**PUS9, tRNA pseudouridine(32) synthase, mitochondrial, Saccharomyces cerevisiae**

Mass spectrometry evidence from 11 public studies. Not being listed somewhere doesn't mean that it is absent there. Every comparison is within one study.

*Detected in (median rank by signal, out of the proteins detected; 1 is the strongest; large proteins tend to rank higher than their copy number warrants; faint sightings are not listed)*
• cultured cells — rank 2100 of 4100 (6 studies, 920 to 3300)

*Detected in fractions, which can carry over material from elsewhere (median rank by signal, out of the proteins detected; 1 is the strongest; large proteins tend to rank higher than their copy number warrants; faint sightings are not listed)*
• cultured cells, chromatin — rank 1000 of 4600 (1 study)

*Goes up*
• whole cells of Saccharomyces cerevisiae strain BY4741 | oleate vs glucose as carbon source | 3.4x (n=4)

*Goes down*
• Saccharomyces cerevisiae BY4741 cells | 2 h glycerol at 37°C vs glucose, wild type | 2.2x (n=4)
• mitochondria isolated from Saccharomyces cerevisiae YPH499 cells | 37 °C vs 23 °C in wild type | 2.7x (n=4)

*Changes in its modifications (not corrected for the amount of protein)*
• S69 phosphorylation (Q12069): Saccharomyces cerevisiae BY4741 cells | starvation vs exponential growth | 3.2x lower (n=2)